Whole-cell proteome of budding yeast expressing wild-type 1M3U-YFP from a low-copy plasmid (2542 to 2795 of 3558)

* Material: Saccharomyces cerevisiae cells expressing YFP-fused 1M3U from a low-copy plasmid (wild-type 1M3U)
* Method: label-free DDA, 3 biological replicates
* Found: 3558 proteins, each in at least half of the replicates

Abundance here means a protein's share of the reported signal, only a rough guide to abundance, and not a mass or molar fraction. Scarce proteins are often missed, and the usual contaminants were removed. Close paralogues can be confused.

* IES4 – Ino eighty subunit 4 | 33 ppm
* SMF3 – Iron transporter SMF3 | 33 ppm
* YGP1 – Protein YGP1 | 33 ppm
* YFH1 – Frataxin homolog, mitochondrial | 33 ppm
* LAM6 – Membrane-anchored lipid-binding protein LAM6 | 33 ppm
* ATE1 – Arginyl-tRNA--protein transferase 1 | 33 ppm
* PHO90 – Low-affinity phosphate transporter PHO90 | 33 ppm
* YPK3 – Serine/threonine-protein kinase YPK3 | 33 ppm
* CHS1 – Chitin synthase 1 | 33 ppm
* YDR391C – Uncharacterized protein YDR391C | 33 ppm
* VTS1 – RNA-binding protein VTS1 | 33 ppm
* RRD2 – Serine/threonine-protein phosphatase 2A activator 2 | 33 ppm
* SIW14 – Inositol diphosphatase SIW14 | 33 ppm
* HDA3 – HDA1 complex subunit 3 | 33 ppm
* ECM15 – UPF0045 protein ECM15 | 32 ppm
* YOR111W – dTTP/UTP pyrophosphatase | 32 ppm
* KIN28 – Serine/threonine-protein kinase KIN28 | 32 ppm
* RSM10 – Small ribosomal subunit protein uS10m | 32 ppm
* YOP1 – Protein YOP1 | 32 ppm
* HST2 – NAD-dependent protein deacetylase HST2 | 32 ppm
* LSM1 – LSM1-LSM7 complex subunit LSM1 | 32 ppm
* VMR1 – ABC transporter ATP-binding protein/permease VMR1 | 32 ppm
* HTL1 – High temperature lethal protein 1 | 32 ppm
* ERV2 – FAD-linked sulfhydryl oxidase ERV2 | 32 ppm
* STR2 – Cystathionine gamma-synthase | 32 ppm
* HER1 – HMG2-induced ER-remodeling protein 1 | 32 ppm
* GIS4 – Protein GIS4 | 32 ppm
* SCO1 – Protein SCO1, mitochondrial | 32 ppm
* STP22 – Suppressor protein STP22 of temperature-sensitive alpha-factor receptor and arginine permease | 32 ppm
* STE3 – Pheromone a factor receptor | 32 ppm
* PNG1 – Peptide-N(4)-(N-acetyl-beta-glucosaminyl)asparagine amidase | 32 ppm
* AIM7 – Protein AIM7 | 32 ppm
* FMS1 – Polyamine oxidase FMS1 | 32 ppm
* VID22 – Vacuolar import and degradation protein 22 | 32 ppm
* CSN12 – Cop9 signalosome complex subunit 12 | 32 ppm
* SDH7 – Succinate dehydrogenase assembly factor 3, mitochondrial | 32 ppm
* NAR1 – Cytosolic Fe-S cluster assembly factor NAR1 | 32 ppm
* DBP7 – ATP-dependent RNA helicase DBP7 | 31 ppm
* MRM1 – rRNA methyltransferase 1, mitochondrial | 31 ppm
* TAF7 – Transcription initiation factor TFIID subunit 7 | 31 ppm
* DCD1 – Deoxycytidylate deaminase | 31 ppm
* PXL1 – Paxillin-like protein 1 | 31 ppm
* RAV1 – Regulator of V-ATPase in vacuolar membrane protein 1 | 31 ppm
* TRM11 – tRNA (guanine(10)-N(2))-methyltransferase | 31 ppm
* TRM9 – tRNA (carboxymethyluridine(34)-5-O)-methyltransferase | 31 ppm
* ARL3 – ADP-ribosylation factor-like protein 3 | 31 ppm
* UTH1 – Probable secreted beta-glucosidase UTH1 | 31 ppm
* MCD1 – Sister chromatid cohesion protein 1 | 31 ppm
* AIM46 – Altered inheritance of mitochondria protein 46, mitochondrial | 31 ppm
* HOS3 – Histone deacetylase HOS3 | 31 ppm
* PSR2 – Probable phosphatase PSR2 | 31 ppm
* ATG11 – Autophagy-related protein 11 | 31 ppm
* YDR239C – Uncharacterized protein YDR239C | 31 ppm
* YPR063C – Uncharacterized protein YPR063C | 31 ppm
* PAP2 – Poly(A) RNA polymerase protein 2 | 31 ppm
* NST1 – Stress response protein NST1 | 31 ppm
* MOB2 – CBK1 kinase activator protein MOB2 | 31 ppm
* PRP28 – Pre-mRNA-splicing ATP-dependent RNA helicase PRP28 | 31 ppm
* SRB5 – Mediator of RNA polymerase II transcription subunit 18 | 31 ppm
* YOR020W-A – Uncharacterized protein YOR020W-A | 31 ppm
* SPC19 – DASH complex subunit SPC19 | 31 ppm
* VMS1 – tRNA endonuclease VMS1 | 31 ppm
* MRPL6 – Large ribosomal subunit protein uL6m | 31 ppm
* SUR2 – Sphingolipid C4-hydroxylase SUR2 | 31 ppm
* TRS33 – Trafficking protein particle complex subunit 33 | 31 ppm
* TGL4 – Triacylglycerol lipase 4 | 30 ppm
* VPS36 – Vacuolar protein-sorting-associated protein 36 | 30 ppm
* SLD5 – DNA replication complex GINS protein SLD5 | 30 ppm
* CST6 – ATF/CREB activator 2 | 30 ppm
* RGR1 – Mediator of RNA polymerase II transcription subunit 14 | 30 ppm
* TOD6 – Transcriptional regulatory protein TOD6 | 30 ppm
* PXR1 – Protein PXR1 | 30 ppm
* BPT1 – Bile pigment transporter 1 | 30 ppm
* COX4 – Cytochrome c oxidase subunit 4, mitochondrial | 30 ppm
* CAB5 – Dephospho-CoA kinase CAB5 | 30 ppm
* YPR010C-A – UPF0495 protein YPR010C-A | 30 ppm
* UTP18 – U3 small nucleolar RNA-associated protein 18 | 30 ppm
* DAS2 – Putative uridine kinase DAS2 | 30 ppm
* CTF8 – Chromosome transmission fidelity protein 8 | 30 ppm
* COG5 – Conserved oligomeric Golgi complex subunit 5 | 30 ppm
* NHP10 – Non-histone protein 10 | 30 ppm
* TFB6 – General transcription and DNA repair factor IIH subunit TFB6 | 30 ppm
* PIF1 – ATP-dependent DNA helicase PIF1 | 30 ppm
* SEC12 – Guanine nucleotide-exchange factor SEC12 | 30 ppm
* CPR8 – Peptidyl-prolyl cis-trans isomerase CYP8 | 30 ppm
* HER2 – Glutamyl-tRNA(Gln) amidotransferase subunit A, mitochondrial | 30 ppm
* USA1 – U1 SNP1-associating protein 1 | 30 ppm
* ATM1 – Iron-sulfur clusters transporter ATM1, mitochondrial | 30 ppm
* ROX3 – Mediator of RNA polymerase II transcription subunit 19 | 30 ppm
* MDL2 – ATP-dependent permease MDL2, mitochondrial | 30 ppm
* MHR1 – Large ribosomal subunit protein mL67 | 30 ppm
* TGL3 – Triacylglycerol lipase 3 | 30 ppm
* FZO1 – Mitofusin FZO1 | 30 ppm
* MSH3 – DNA mismatch repair protein MSH3 | 30 ppm
* BRN1 – Condensin complex subunit 2 | 30 ppm
* YUH1 – Ubiquitin carboxyl-terminal hydrolase YUH1 | 29 ppm
* DEP1 – Transcriptional regulatory protein DEP1 | 29 ppm
* PBP2 – PAB1-binding protein 2 | 29 ppm
* RCF1 – Respiratory supercomplex factor 1, mitochondrial | 29 ppm
* BET2 – Geranylgeranyl transferase type-2 subunit beta | 29 ppm
* GPI8 – GPI-anchor transamidase | 29 ppm
* SPT4 – Transcription elongation factor SPT4 | 29 ppm
* SVP26 – Protein SVP26 | 29 ppm
* CBK1 – Serine/threonine-protein kinase CBK1 | 29 ppm
* DCR2 – Phosphatase DCR2 | 29 ppm
* CWH43 – Protein CWH43 | 29 ppm
* FCF1 – rRNA-processing protein FCF1 | 29 ppm
* YPR089W – Dilute domain-containing protein YPR089W | 29 ppm
* PTP1 – Tyrosine-protein phosphatase 1 | 29 ppm
* CBP4 – Assembly factor CBP4 | 29 ppm
* TSC3 – Serine palmitoyltransferase-regulating protein TSC3 | 29 ppm
* SLM4 – Protein SLM4 | 29 ppm
* CDC16 – Anaphase-promoting complex subunit CDC16 | 29 ppm
* MKC7 – Aspartic proteinase MKC7 | 29 ppm
* VPS25 – Vacuolar protein-sorting-associated protein 25 | 29 ppm
* MSO1 – Protein MSO1 | 29 ppm
* VPS3 – Vacuolar protein sorting-associated protein 3 | 29 ppm
* SPC97 – Spindle pole body component SPC97 | 29 ppm
* THI6 – Thiamine biosynthetic bifunctional enzyme | 29 ppm
* YMR087W – Probable ADP-ribose 1''-phosphate phosphatase YML087W | 29 ppm
* ATG33 – Autophagy-related protein 33 | 29 ppm
* RSM18 – Small ribosomal subunit protein bS18m | 29 ppm
* SWC4 – SWR1-complex protein 4 | 29 ppm
* ARA2 – D-arabinose 1-dehydrogenase | 29 ppm
* YCR087C-A – UPF0743 protein YCR087C-A | 29 ppm
* TRM13 – tRNA:m(4)X modification enzyme TRM13 | 28 ppm
* YPR172W – Pyridoxamine 5'-phosphate oxidase homolog | 28 ppm
* RAF1 – Trans-acting factor D | 28 ppm
* YJL049W – Uncharacterized protein YJL049W | 28 ppm
* STE18 – Guanine nucleotide-binding protein subunit gamma | 28 ppm
* SYG1 – Protein SYG1 | 28 ppm
* MRPL16 – Large ribosomal subunit protein uL16m | 28 ppm
* OCA4 – Protein OCA4 | 28 ppm
* FYV6 – Protein FYV6 | 28 ppm
* TMC1 – AN1-type zinc finger protein TMC1 | 28 ppm
* RTR1 – RNA polymerase II subunit B1 CTD phosphatase RTR1 | 28 ppm
* VPS51 – Vacuolar protein sorting-associated protein 51 | 28 ppm
* SAP30 – Transcriptional regulatory protein SAP30 | 28 ppm
* URK1 – Uridine kinase | 28 ppm
* FHL1 – Pre-rRNA-processing protein FHL1 | 28 ppm
* STE50 – Protein STE50 | 28 ppm
* YLR126C – Putative glutamine amidotransferase YLR126C | 28 ppm
* MRPL49 – Large ribosomal subunit protein bL21m | 28 ppm
* ADH5 – Alcohol dehydrogenase 5 | 28 ppm
* PEP12 – Syntaxin PEP12 | 28 ppm
* TAF3 – Transcription initiation factor TFIID subunit 3 | 28 ppm
* RKM2 – Ribosomal lysine N-methyltransferase 2 | 28 ppm
* ZRC1 – Vacuolar zinc transporter ZRC1 | 28 ppm
* TPT1 – tRNA 2'-phosphotransferase | 28 ppm
* ROY1 – Non-SCF-type F-box protein ROY1 | 28 ppm
* DCW1 – Mannan endo-1,6-alpha-mannosidase DCW1 | 28 ppm
* MIG1 – Regulatory protein MIG1 | 28 ppm
* PDP3 – NuA3 HAT complex component PDP3 | 28 ppm
* HSP150 – Cell wall mannoprotein HSP150 | 28 ppm
* RNH202 – Ribonuclease H2 subunit B | 28 ppm
* SET5 – Histone-lysine N-methyltransferase SET5 | 27 ppm
* INP54 – Phosphatidylinositol 4,5-bisphosphate 5-phosphatase INP54 | 27 ppm
* POC4 – Proteasome chaperone 4 | 27 ppm
* MFB1 – Mitochondrial F-box protein MFB1 | 27 ppm
* VPS15 – Serine/threonine-protein kinase VPS15 | 27 ppm
* PRP4 – U4/U6 small nuclear ribonucleoprotein PRP4 | 27 ppm
* RLP24 – Ribosome biogenesis protein RLP24 | 27 ppm
* MSI1 – Histone-binding protein MSI1 | 27 ppm
* MED2 – Mediator of RNA polymerase II transcription subunit 2 | 27 ppm
* GTT3 – Glutathione transferase 3 | 27 ppm
* YKL063C – Uncharacterized protein YKL063C | 27 ppm
* CWC25 – Pre-mRNA-splicing factor CWC25 | 27 ppm
* DAM1 – DASH complex subunit DAM1 | 27 ppm
* MRPL31 – Large ribosomal subunit protein mL60 | 27 ppm
* YDR514C – Uncharacterized protein YDR514C | 27 ppm
* PEX6 – Peroxisomal ATPase PEX6 | 27 ppm
* PCT1 – Choline-phosphate cytidylyltransferase | 27 ppm
* RPL37B – Large ribosomal subunit protein eL37B | 27 ppm
* COG2 – Conserved oligomeric Golgi complex subunit 2 | 27 ppm
* POA1 – ADP-ribose 1''-phosphate phosphatase | 27 ppm
* NAF1 – H/ACA ribonucleoprotein complex non-core subunit NAF1 | 27 ppm
* HIR2 – Protein HIR2 | 27 ppm
* IES2 – Ino eighty subunit 2 | 27 ppm
* SAN1 – Protein SAN1 | 27 ppm
* OCA2 – Tyrosine-protein phosphatase-like protein OCA2 | 27 ppm
* DBF20 – Serine/threonine-protein kinase DBF20 | 27 ppm
* LTO1 – Protein LTO1 | 27 ppm
* ASG1 – Activator of stress genes 1 | 27 ppm
* TLG1 – t-SNARE affecting a late Golgi compartment protein 1 | 27 ppm
* RNA15 – mRNA 3'-end-processing protein RNA15 | 27 ppm
* MAD2 – Mitotic spindle checkpoint component MAD2 | 27 ppm
* SSL2 – General transcription and DNA repair factor IIH helicase/translocase subunit XPB/SSL2 | 27 ppm
* SUR7 – Protein SUR7 | 27 ppm
* SPC25 – Kinetochore protein SPC25 | 26 ppm
* YBR197C – Uncharacterized protein YBR197C | 26 ppm
* SDC1 – COMPASS component SDC1 | 26 ppm
* RKM3 – Ribosomal lysine N-methyltransferase 3 | 26 ppm
* MST1 – Threonine--tRNA ligase, mitochondrial | 26 ppm
* SOG2 – Leucine-rich repeat-containing protein SOG2 | 26 ppm
* ECM2 – Pre-mRNA-splicing factor SLT11 | 26 ppm
* CSA1 – CDC5 pindle pole body anchor protein 1 | 26 ppm
* LUC7 – Protein LUC7 | 26 ppm
* SMC6 – Structural maintenance of chromosomes protein 6 | 26 ppm
* PPZ1 – Serine/threonine-protein phosphatase PP-Z1 | 26 ppm
* SAM35 – Sorting assembly machinery 35 kDa subunit | 26 ppm
* CNM67 – Chaotic nuclear migration protein 67 | 26 ppm
* SLU7 – Pre-mRNA-splicing factor SLU7 | 26 ppm
* MRP20 – Large ribosomal subunit protein uL23m | 26 ppm
* GEF1 – Anion/proton exchange transporter GEF1 | 26 ppm
* YLR363W-A – Uncharacterized protein YLR363W-A | 26 ppm
* YBP2 – YAP1-binding protein 2 | 26 ppm
* OST6 – Dolichyl-diphosphooligosaccharide--protein glycosyltransferase subunit OST6 | 26 ppm
* YPI1 – Type 1 phosphatases regulator YPI1 | 26 ppm
* ERP4 – Protein ERP4 | 26 ppm
* RAD33 – DNA repair protein RAD33 | 26 ppm
* TRX3 – Thioredoxin-3, mitochondrial | 26 ppm
* GCN5 – Histone acetyltransferase GCN5 | 26 ppm
* MRPL33 – Large ribosomal subunit protein uL30m | 26 ppm
* YIF1 – Protein transport protein YIF1 | 26 ppm
* PRK1 – Actin-regulating kinase PRK1 | 26 ppm
* TES1 – Peroxisomal acyl-coenzyme A thioester hydrolase 1 | 26 ppm
* USE1 – Protein transport protein USE1 | 26 ppm
* YJR011C – Uncharacterized protein YJR011C | 26 ppm
* SKI7 – Superkiller protein 7 | 25 ppm
* ACF4 – Assembly-complementing factor 4 | 25 ppm
* MAF1 – Repressor of RNA polymerase III transcription MAF1 | 25 ppm
* DFM1 – DER1-like family member protein 1 | 25 ppm
* SYF2 – Pre-mRNA-splicing factor SYF2 | 25 ppm
* SPT3 – SAGA complex subunit SPT3 | 25 ppm
* DCK1 – DOCK-like protein 1 | 25 ppm
* PCF11 – Protein PCF11 | 25 ppm
* VAM7 – Vacuolar morphogenesis protein 7 | 25 ppm
* PKR1 – V-type ATPase assembly factor PKR1 | 25 ppm
* COQ3 – Ubiquinone biosynthesis O-methyltransferase, mitochondrial | 25 ppm
* CUE4 – CUE domain-containing protein CUE4 | 25 ppm
* UGO1 – Mitochondrial fusion and transport protein UGO1 | 25 ppm
* NCE103 – Carbonic anhydrase | 25 ppm
* VAM3 – Syntaxin VAM3 | 25 ppm
* MSK1 – Lysine--tRNA ligase, mitochondrial | 25 ppm
* BUD13 – Pre-mRNA-splicing factor CWC26 | 25 ppm
* RIM15 – Serine/threonine-protein kinase RIM15 | 25 ppm
* YAP3 – AP-1-like transcription factor YAP3 | 25 ppm
* MKK1 – MAP kinase kinase MKK1/SSP32 | 25 ppm
* FRE1 – Ferric/cupric reductase transmembrane component 1 | 25 ppm
* YJR085C – TMEM14 protein homolog YJR085C | 25 ppm
* YMC2 – Carrier protein YMC2, mitochondrial | 25 ppm
* RBS1 – RNA-binding suppressor of PAS kinase protein 1 | 25 ppm
* AAC3 – ADP,ATP carrier protein 3 | 25 ppm
* KSS1 – Mitogen-activated protein kinase KSS1 | 25 ppm
* CUS1 – Cold sensitive U2 snRNA suppressor 1 | 25 ppm
* YAF9 – Protein AF-9 homolog | 25 ppm
* SPO12 – Sporulation-specific protein 12 | 25 ppm
* SWP82 – SWI/SNF global transcription activator complex subunit SWP82 | 25 ppm
* BUL2 – Ubiquitin ligase-binding protein BUL2 | 25 ppm
* INP52 – Polyphosphatidylinositol phosphatase INP52 | 25 ppm
* HUB1 – Ubiquitin-like modifier HUB1 | 25 ppm
* BIO3 – Adenosylmethionine-8-amino-7-oxononanoate aminotransferase | 24 ppm
* TRS130 – Trafficking protein particle complex II-specific subunit 130 | 24 ppm
* POP5 – Ribonuclease P/MRP protein subunit POP5 | 24 ppm